Title: Sus scrofa INPP5F Inositol polyphosphate-5-phosphatase F [A0A286ZKJ9]

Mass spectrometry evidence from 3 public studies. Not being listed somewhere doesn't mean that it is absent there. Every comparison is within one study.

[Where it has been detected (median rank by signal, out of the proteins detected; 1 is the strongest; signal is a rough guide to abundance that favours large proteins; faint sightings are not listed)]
• pancreatic ductal organoids	rank 1800 of 8300 (1 study)
• anterior pituitary cells	rank 1800 of 6400 (1 study)
• pituitary gland	rank 2800 of 6400 (1 study)